Title: TAGLN3 (Transgelin) in Macaca mulatta

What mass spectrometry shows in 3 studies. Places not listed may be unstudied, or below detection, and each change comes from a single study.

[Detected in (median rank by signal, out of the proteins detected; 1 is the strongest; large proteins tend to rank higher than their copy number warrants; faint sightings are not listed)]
  supramarginal gyrus — no. 170 of 6200 (1 study)
  superior temporal gyrus — no. 180 of 6000 (1 study)
  frontal pole — no. 190 of 6000 (1 study)
  hypothalamus — no. 280 of 6100 (1 study)
  hippocampus — no. 300 of 5800 (1 study)
  primary visual cortex — no. 190 of 1200 (1 study)
  dorsolateral prefrontal cortex — no. 200 of 1100 (1 study)
  entorhinal cortex — no. 220 of 1300 (1 study)
  pituitary gland — no. 850 of 7200 (1 study)
  femoral vein — no. 730 of 3300 (1 study)
  carotid artery — no. 890 of 4500 (1 study)
  thyroid gland — no. 1100 of 5000 (1 study)
  aortic arch — no. 1300 of 4800 (1 study)
  adrenal gland — no. 2400 of 7100 (1 study)
  cecum — no. 2500 of 6500 (1 study)
  skin of back — no. 2300 of 5300 (1 study)
  pancreas — no. 2600 of 5300 (1 study)
  ileocecum — no. 2900 of 5300 (1 study)

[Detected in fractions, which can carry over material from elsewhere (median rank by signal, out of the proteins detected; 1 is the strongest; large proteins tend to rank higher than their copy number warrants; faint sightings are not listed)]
  prefrontal cortex, heat-stable fraction — no. 44 of 1200 (1 study)